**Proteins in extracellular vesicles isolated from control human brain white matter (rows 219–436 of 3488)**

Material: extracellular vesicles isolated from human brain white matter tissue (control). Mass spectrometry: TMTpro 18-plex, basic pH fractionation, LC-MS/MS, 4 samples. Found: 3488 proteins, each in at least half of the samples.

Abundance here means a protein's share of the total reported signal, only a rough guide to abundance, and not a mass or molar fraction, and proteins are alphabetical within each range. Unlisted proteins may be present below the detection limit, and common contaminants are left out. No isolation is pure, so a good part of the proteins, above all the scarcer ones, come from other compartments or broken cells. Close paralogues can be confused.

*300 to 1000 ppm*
- A0A6Q8PH06 – Tripartite motif-containing protein 2
- ACAT1 – Acetyl-CoA acetyltransferase, mitochondrial [A0A5F9ZHL1]
- ACLY – ATP-citrate synthase [P53396]: known location: cytoplasm and cytosol
- ACTN1 – Alpha-actinin-1 [A0A7I2V4Y4]
- ACTR3 – Actin-related protein 3 [P61158]: known location: cytoplasm and cytoskeleton
- ADAM22 – Disintegrin and metalloproteinase domain-containing protein 22 [Q9P0K1]: known location: cell membrane and cell projection
- ADH5 – Alcohol dehydrogenase class-3 [P11766]: known location: cytoplasm
- AGL – Glycogen debranching enzyme [P35573]: known location: cytoplasm
- AHCY – Adenosylhomocysteinase [P23526]: known location: cytoplasm and melanosome
- AHCYL1 – S-adenosylhomocysteine hydrolase-like protein 1 [O43865]: known location: endoplasmic reticulum and cytoplasm
- AKAP12 – A-kinase anchor protein 12 [Q02952]: known location: cytoplasm and cell cortex
- AKR1B1 – Aldo-keto reductase family 1 member B1 [P15121]: known location: cytoplasm
- ALAD – Delta-aminolevulinic acid dehydratase [P13716]: known location: cytoplasm and cytosol
- ALCAM – CD166 antigen [Q13740]: known location: cell membrane and cell projection
- ALDH1A1 – Aldehyde dehydrogenase 1A1 [P00352]: known location: cytoplasm and cytosol
- ALDH1L1 – Cytosolic 10-formyltetrahydrofolate dehydrogenase [O75891]: known location: cytoplasm and cytosol
- ALDH4A1 – Delta-1-pyrroline-5-carboxylate dehydrogenase, mitochondrial [P30038]: known location: mitochondrion
- ALDH5A1 – Succinate-semialdehyde dehydrogenase, mitochondrial [P51649]: known location: mitochondrion
- ANXA3 – Annexin A3 [P12429]
- AP2A2 – AP-2 complex subunit alpha-2 [O94973]: known location: cell membrane and membrane
- AP2M1 – AP-2 complex subunit mu [Q96CW1]: known location: cell membrane and membrane
- APOE – Apolipoprotein E [P02649]: known location: secreted and extracellular space
- ARPC1A – Actin-related protein 2/3 complex subunit 1A [Q92747]: known location: cytoplasm and cytoskeleton
- ARPC2 – Actin-related protein 2/3 complex subunit 2 [O15144]: known location: cytoplasm and cytoskeleton
- ATP1B2 – Sodium/potassium-transporting ATPase subunit beta-2 [P14415]: known location: cell membrane
- ATP2A2 – Sarcoplasmic/endoplasmic reticulum calcium ATPase 2 [P16615]: known location: endoplasmic reticulum and sarcoplasmic reticulum membrane
- ATP2B1 – Plasma membrane calcium-transporting ATPase 1 [P20020]: known location: cell membrane and basolateral cell membrane
- ATP2B4 – Plasma membrane calcium-transporting ATPase 4 [P23634]: known location: cell membrane and cell projection
- ATP6V0D1 – V-type proton ATPase subunit [F5GYQ1]
- ATP6V1C1 – V-type proton ATPase subunit C 1 [P21283]: known location: cytoplasmic vesicle and secretory vesicle
- ATP6V1D – V-type proton ATPase subunit D [Q9Y5K8]: known location: membrane and cytoplasmic vesicle
- ATP6V1G2 – V-type proton ATPase subunit G 2 [O95670]: known location: melanosome and cytoplasmic vesicle
- ATP6V1H – V-type proton ATPase subunit H [Q9UI12]: known location: cytoplasmic vesicle and clathrin-coated vesicle membrane
- ATP8A1 – Phospholipid-transporting ATPase IA [Q9Y2Q0]: known location: cytoplasmic vesicle and secretory vesicle
- BLVRB – Flavin reductase (NADPH) [P30043]: known location: cytoplasm
- BSN – Protein bassoon [Q9UPA5]: known location: cytoplasm and presynaptic active zone
- C4B – C4a anaphylatoxin [F5GXS0]
- CA1 – Carbonic anhydrase 1 [P00915]: known location: cytoplasm
- CA4 – Carbonic anhydrase 4 [P22748]: known location: cell membrane
- CADM2 – Cell adhesion molecule 2 [Q8N3J6]: known location: cell membrane and synapse
- CADM3 – Cell adhesion molecule 3 [Q8N126]: known location: cell membrane and cell junction
- CAP1 – Adenylyl cyclase-associated protein 1 [Q01518]: known location: cell membrane
- CCT4 – T-complex protein 1 subunit delta [P50991]: known location: cytoplasm and melanosome
- CCT5 – T-complex protein 1 subunit epsilon [P48643]: known location: cytoplasm and cytoskeleton
- CCT6A – T-complex protein 1 subunit zeta [P40227]: known location: cytoplasm
- CCT7 – T-complex protein 1 subunit eta [Q99832]: known location: cytoplasm
- CCT8 – T-complex protein 1 subunit theta [P50990]: known location: cytoplasm and cytoskeleton
- CD38 – ADP-ribosyl cyclase/cyclic ADP-ribose hydrolase 1 [P28907]: known location: cell surface and membrane
- CD47 – Leukocyte surface antigen CD47 [Q08722]: known location: cell membrane
- CD81 – CD81 antigen [P60033]: known location: cell membrane and basolateral cell membrane
- CDC42 – Cell division control protein 42 homolog [P60953]: known location: cell membrane and cytoplasm
- CHL1 – Neural cell adhesion molecule L1-like protein [A0A087X0M8]
- CLU – Clusterin [P10909]: known location: secreted and cytoplasm
- CNDP2 – Cytosolic non-specific dipeptidase [Q96KP4]: known location: cytoplasm
- CNTN2 – Contactin-2 [A0A1W2PQ11]
- CORO1A – Coronin-1A [P31146]: known location: cytoplasm and cytoskeleton
- COTL1 – Coactosin-like protein [Q14019]: known location: cytoplasm and cytoskeleton
- CP – Ceruloplasmin [P00450]: known location: secreted
- CPNE5 – Copine-5 [Q9HCH3]: known location: perikaryon and cell projection
- CRYAB – Alpha-crystallin B chain [P02511]: known location: cytoplasm and nucleus
- CRYM – Ketimine reductase mu-crystallin [Q14894]: known location: cytoplasm
- CSRP1 – Cysteine and glycine-rich protein 1 [P21291]: known location: nucleus
- CTSD – Cathepsin D [F8W787]
- CYB5R3 – NADH-cytochrome b5 reductase 3 [P00387]: known location: endoplasmic reticulum and mitochondrion
- CYRIB – CYFIP-related Rac1 interactor B [Q9NUQ9]: known location: membrane and mitochondrion
- DBI – Acyl-CoA-binding protein [A0A0A0MTI5]
- DCTN2 – Dynactin subunit 2 [A0A7I2V4Y9]
- DIP2B – Disco-interacting protein 2 homolog B [Q9P265]: known location: cell projection and dendrite
- DLAT – Acetyltransferase component of pyruvate dehydrogenase complex [H0YDD4]
- DLD – Dihydrolipoyl dehydrogenase, mitochondrial [P09622]: known location: mitochondrion and nucleus
- DLST – Dihydrolipoyllysine-residue succinyltransferase component of 2-oxoglutarate dehydrogenase complex, mitochondrial [P36957]: known location: mitochondrion and nucleus
- DNM1L – Dynamin-1-like protein [O00429]: known location: cytoplasm and cytosol
- DPP6 – Dipeptidyl aminopeptidase-like protein 6 [E9PF59]
- DPYSL3 – Dihydropyrimidinase-related protein 3 [Q14195]: known location: cytoplasm and cell projection
- DPYSL4 – Dihydropyrimidinase-related protein 4 [O14531]: known location: cytoplasm
- ECH1 – Delta(3,5)-Delta(2,4)-dienoyl-CoA isomerase, mitochondrial [Q13011]: known location: mitochondrion and peroxisome
- ECHS1 – Enoyl-CoA hydratase, mitochondrial [P30084]: known location: mitochondrion
- EEA1 – Early endosome antigen 1 [Q15075]: known location: cytoplasm and early endosome membrane
- EEF1A2 – Elongation factor 1-alpha 2 [Q05639]: known location: endoplasmic reticulum
- EEF1G – Elongation factor 1-gamma [P26641]
- EEF2 – Elongation factor 2 [P13639]: known location: cytoplasm and nucleus
- EPB41L2 – Band 4.1-like protein 2 [E9PHY5]
- EPHX1 – Epoxide hydrolase 1 [P07099]: known location: microsome membrane and endoplasmic reticulum
- EZR – Ezrin [P15311]: known location: apical cell membrane and cell projection
- FABP3 – Fatty acid-binding protein, heart [P05413]: known location: cytoplasm
- FABP7 – Fatty acid-binding protein, brain [O15540]: known location: cytoplasm
- FGA – Fibrinogen alpha chain [P02671]: known location: secreted
- FGB – Fibrinogen beta chain [P02675]: known location: secreted
- FH – Fumarate hydratase, mitochondrial [P07954]: known location: mitochondrion and cytoplasm
- FKBP4 – Peptidyl-prolyl cis-trans isomerase FKBP4 [Q02790]: known location: cytoplasm and cytosol
- FLNC – Filamin-C [Q14315]: known location: cytoplasm and membrane
- FLOT2 – Flotillin-2 [Q14254]: known location: cell membrane and membrane
- FTH1 – Ferritin heavy chain [P02794]: known location: cytoplasm and lysosome
- GAP43 – Neuromodulin [P17677]: known location: cell membrane and cell projection
- GDA – Guanine deaminase [Q9Y2T3]
- GLIPR2 – Golgi-associated plant pathogenesis-related protein 1 [Q9H4G4]: known location: Golgi
- GNA13 – Guanine nucleotide-binding protein subunit alpha-13 [Q14344]: known location: cell membrane and melanosome
- GNAQ – Guanine nucleotide-binding protein G(q) subunit alpha [P50148]: known location: cell membrane and Golgi
- GNB4 – Guanine nucleotide-binding protein subunit beta-4 [Q9HAV0]
- GNG2 – Guanine nucleotide-binding protein G(I)/G(S)/G(O) subunit gamma-2 [P59768]: known location: cell membrane
- GNG7 – Guanine nucleotide-binding protein G(I)/G(S)/G(O) subunit gamma-7 [O60262]: known location: cell membrane
- GRHPR – Glyoxylate reductase/hydroxypyruvate reductase [Q9UBQ7]
- GSTM1 – Glutathione S-transferase Mu 1 [P09488]: known location: cytoplasm
- GSTM3 – Glutathione S-transferase Mu 3 [P21266]: known location: cytoplasm
- GSTO1 – Glutathione S-transferase omega-1 [P78417]: known location: cytoplasm and cytosol
- GSTP1 – Glutathione S-transferase P [P09211]: known location: cytoplasm and mitochondrion
- H1-3 – Histone H1.3 [P16402]: known location: nucleus and chromosome
- HBD – Hemoglobin subunit delta [P02042]
- HEPACAM – Hepatic and glial cell adhesion molecule [Q14CZ8]: known location: cytoplasm and cell membrane
- HPRT1 – Hypoxanthine-guanine phosphoribosyltransferase [P00492]: known location: cytoplasm
- HSP90B1 – Endoplasmin [P14625]: known location: endoplasmic reticulum and sarcoplasmic reticulum lumen
- HSPA12A – Heat shock 70 kDa protein 12A [O43301]: known location: cytoplasm and nucleus
- HSPE1 – 10 kDa heat shock protein, mitochondrial [P61604]: known location: mitochondrion
- HSPH1 – Heat shock protein 105 kDa [Q92598]: known location: cytoplasm
- ICAM5 – Intercellular adhesion molecule 5 [Q9UMF0]: known location: membrane
- IDH3A – Isocitrate dehydrogenase [NAD] subunit alpha, mitochondrial [P50213]: known location: mitochondrion
- IGHA1 – Immunoglobulin heavy constant alpha 1 [P01876]: known location: secreted and cell membrane
- IGHM – Immunoglobulin heavy constant mu [P01871]: known location: secreted and cell membrane
- IGKC – Immunoglobulin kappa constant [P01834]: known location: secreted and cell membrane
- IMPA1 – Inositol monophosphatase 1 [P29218]: known location: cytoplasm
- ITGA2 – Integrin alpha-2 [P17301]: known location: membrane
- ITGA6 – Integrin alpha-6 [P23229]: known location: cell membrane
- ITGAM – Integrin alpha-M [P11215]: known location: cell membrane and membrane raft
- ITGAV – Integrin alpha-V [P06756]: known location: cell membrane and cell junction
- ITGB2 – Integrin beta [A0A494C0X7]
- KBTBD11 – Kelch repeat and BTB domain-containing protein 11 [O94819]
- LANCL1 – Glutathione S-transferase LANCL1 [O43813]: known location: cytoplasm and cell membrane
- LAP3 – Cytosol aminopeptidase [P28838]: known location: cytoplasm
- LTA4H – Leukotriene A-4 hydrolase [P09960]: known location: cytoplasm
- LY6H – Lymphocyte antigen 6H [O94772]: known location: cell membrane
- MAG – Myelin-associated glycoprotein [P20916]: known location: cell membrane and membrane raft
- MAP4 – Microtubule-associated protein 4 [P27816]: known location: cytoplasm and cytoskeleton
- MAP6 – Microtubule-associated protein 6 [Q96JE9]: known location: cytoplasm and cytoskeleton
- MARCKS – Myristoylated alanine-rich C-kinase substrate [P29966]: known location: cell membrane and cytoplasm
- MYOF – Myoferlin [Q9NZM1]: known location: cell membrane and nucleus
- NAPB – Beta-soluble NSF attachment protein [Q9H115]: known location: membrane
- NCAN – Neurocan core protein [O14594]: known location: secreted
- NCDN – Neurochondrin [Q9UBB6]: known location: cytoplasm and cytosol
- NCKAP1 – Nck-associated protein 1 [Q9Y2A7]: known location: cell membrane and cell projection
- NEFH – Neurofilament heavy polypeptide [P12036]: known location: cytoplasm and cytoskeleton
- NHERF2 – Na(+)/H(+) exchange regulatory cofactor NHE-RF2 [Q15599]: known location: endomembrane system and nucleus
- NME1-NME2 – Nucleoside diphosphate kinase [Q32Q12]
- NPTN – Neuroplastin [Q9Y639]: known location: cell membrane and postsynaptic density
- NRXN3 – Neurexin-3-beta [A0A0U1RQC5]
- NT5E – 5'-nucleotidase [P21589]: known location: cell membrane
- NTM – Neurotrimin [Q9P121]: known location: cell membrane
- OMG – Oligodendrocyte-myelin glycoprotein [P23515]: known location: cell membrane
- OPA1 – Dynamin-like GTPase OPA1, mitochondrial [O60313]: known location: mitochondrion
- OXCT1 – Succinyl-CoA:3-ketoacid coenzyme A transferase 1, mitochondrial [P55809]: known location: mitochondrion
- OXR1 – Oxidation resistance protein 1 [Q8N573]: known location: mitochondrion
- PAFAH1B1 – Platelet-activating factor acetylhydrolase IB subunit beta [P43034]: known location: cytoplasm and cytoskeleton
- PAICS – Bifunctional phosphoribosylaminoimidazole carboxylase/phosphoribosylaminoimidazole succinocarboxamide synthetase [P22234]
- PAK1 – Serine/threonine-protein kinase PAK 1 [Q13153]: known location: cytoplasm and cell junction
- PALM – Paralemmin-1 [O75781]: known location: cell membrane and cell projection
- PCMT1 – Protein-L-isoaspartate(D-aspartate) O-methyltransferase [P22061]: known location: cytoplasm and cytosol
- PDCD6IP – Programmed cell death 6-interacting protein [Q8WUM4]: known location: cytoplasm and cytosol
- PDIA3 – Protein disulfide-isomerase A3 [P30101]: known location: endoplasmic reticulum and melanosome
- PDXP – Chronophin [Q96GD0]: known location: cytoplasm and cytosol
- PFKP – ATP-dependent 6-phosphofructokinase, platelet type [Q01813]: known location: cytoplasm
- PGD – 6-phosphogluconate dehydrogenase, decarboxylating [P52209]: known location: cytoplasm
- PGLS – 6-phosphogluconolactonase [O95336]: known location: cytoplasm
- PIP4K2A – Phosphatidylinositol 5-phosphate 4-kinase type-2 alpha [P48426]: known location: cell membrane and nucleus
- PLS3 – Plastin-3 [P13797]: known location: cytoplasm
- PLXNA1 – Plexin-A1 [Q9UIW2]: known location: cell membrane
- PMP2 – Myelin P2 protein [P02689]: known location: cytoplasm
- PRDX5 – Peroxiredoxin-5, mitochondrial [P30044]: known location: mitochondrion and cytoplasm
- PRKAR2A – cAMP-dependent protein kinase type II-alpha regulatory subunit [P13861]: known location: cytoplasm and cell membrane
- PSAP – Prosaposin [C9JIZ6]
- PSMA1 – Proteasome subunit alpha type-1 [P25786]: known location: cytoplasm and nucleus
- PSMD2 – 26S proteasome non-ATPase regulatory subunit 2 [Q13200]
- PTPN11 – Tyrosine-protein phosphatase non-receptor type 11 [Q06124]: known location: cytoplasm and nucleus
- RAB11B – Ras-related protein Rab-11B [Q15907]: known location: recycling endosome membrane and cytoplasmic vesicle
- RAB14 – Ras-related protein Rab-14 [P61106]: known location: recycling endosome and early endosome membrane
- RAB1B – Ras-related protein Rab-1B [Q9H0U4]: known location: cytoplasm and membrane
- RAB3A – Ras-related protein Rab-3A [P20336]: known location: cytoplasm and cytosol
- RAB3C – Ras-related protein Rab-3C [Q96E17]: known location: cell membrane
- RAB5C – Ras-related protein Rab-5C [P51148]: known location: cell membrane and early endosome membrane
- RAB6B – Ras-related protein Rab-6B [Q9NRW1]: known location: Golgi and endoplasmic reticulum
- RAP1GDS1 – Rap1 GTPase-GDP dissociation stimulator 1 [P52306]: known location: cytoplasm and cytosol
- RASAL1 – RasGAP-activating-like protein 1 [O95294]
- RDX – Radixin [A0A2R8Y5S7]
- RHOB – Rho-related GTP-binding protein RhoB [P62745]: known location: late endosome membrane and cell membrane
- RNH1 – Ribonuclease inhibitor [P13489]: known location: cytoplasm and nucleus
- RTN1 – Reticulon-1 [Q16799]: known location: endoplasmic reticulum and Golgi
- SELENBP1 – Methanethiol oxidase [Q13228]: known location: nucleus and cytoplasm
- SEPTIN2 – Septin-2 [Q15019]: known location: cytoplasm and cytoskeleton
- SEPTIN3 – Neuronal-specific septin-3 [A0A2R8Y4H2]
- SH3GL2 – Endophilin-A1 [Q99962]: known location: cytoplasm and membrane
- SKP1 – S-phase kinase-associated protein 1 [P63208]
- SLC1A3 – Excitatory amino acid transporter 1 [P43003]: known location: cell membrane
- SLC25A6 – ADP/ATP translocase 3 [P12236]: known location: mitochondrion and membrane
- SLC2A1 – Solute carrier family 2, facilitated glucose transporter member 1 [P11166]: known location: cell membrane and melanosome
- SLC3A2 – 4F2 cell-surface antigen heavy chain [F5GZS6]
- SNCA – Alpha-synuclein [E7EPV7]
- SNCG – Gamma-synuclein [O76070]: known location: cytoplasm and perinuclear region
- SOD1 – Superoxide dismutase [Cu-Zn] [P00441]: known location: cytoplasm and nucleus
- SOD2 – Superoxide dismutase [Mn], mitochondrial [P04179]: known location: mitochondrion
- ST13 – Hsc70-interacting protein [P50502]: known location: cytoplasm
- STIP1 – Stress-induced-phosphoprotein 1 [P31948]: known location: cytoplasm and nucleus
- STMN1 – Stathmin [P16949]: known location: cytoplasm and cytoskeleton
- STOM – Stomatin [P27105]: known location: cell membrane and cytoplasm
- STX1A – Syntaxin-1A [Q16623]: known location: cytoplasmic vesicle and secretory vesicle
- SYN2 – Synapsin-2 [Q92777]: known location: synapse
- SYP – Synaptophysin [P08247]: known location: cytoplasmic vesicle and secretory vesicle
- TNC – Tenascin [P24821]: known location: secreted and extracellular space
- TPM1 – Tropomyosin alpha-1 chain [H0YK48]
- TPP2 – Tripeptidyl-peptidase 2 [P29144]: known location: cytoplasm and nucleus
- TUBB4A – Tubulin beta-4A chain [P04350]: known location: cytoplasm and cytoskeleton
- UBE2V2 – Ubiquitin-conjugating enzyme E2 variant 2 [Q15819]
- UGP2 – UTP--glucose-1-phosphate uridylyltransferase [E7EUC7]
- VAMP2 – Synaptobrevin-2 [J3QRU4]
- VCL – Vinculin [P18206]: known location: cell membrane and cell junction
- VDAC2 – Non-selective voltage-gated ion channel VDAC2 [P45880]: known location: mitochondrion and membrane
- VDAC3 – Non-selective voltage-gated ion channel VDAC3 [Q9Y277]: known location: mitochondrion and membrane
- VPS35 – Vacuolar protein sorting-associated protein 35 [Q96QK1]: known location: cytoplasm and membrane
- WDR1 – WD repeat-containing protein 1 [O75083]: known location: cytoplasm and cytoskeleton
- YWHAH – 14-3-3 protein eta [Q04917]
- YWHAQ – 14-3-3 protein theta [P27348]: known location: cytoplasm